== Vibrio cholerae VC_1951 (Cytochrome c-type protein) [Q9KQP7] ==

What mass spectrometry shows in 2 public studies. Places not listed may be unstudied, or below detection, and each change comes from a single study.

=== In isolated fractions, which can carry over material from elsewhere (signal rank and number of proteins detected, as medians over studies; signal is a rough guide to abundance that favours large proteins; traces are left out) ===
cultured cells, membranes: no. 130 of 1700 (1 study)

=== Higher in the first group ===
Vibrio cholerae cells | rpoN knockout vs wild type | 2.1x (n=4)
Vibrio cholerae N16961 cells | rpoN knockout vs parent strain | 1.7x (n=4)
Vibrio cholerae N16961 cells | hapR complemented vs parent strain | 1.3x (n=4)

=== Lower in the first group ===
Vibrio cholerae cells | luxO and hapR double knockout vs luxO knockout | 1.4x (n=4)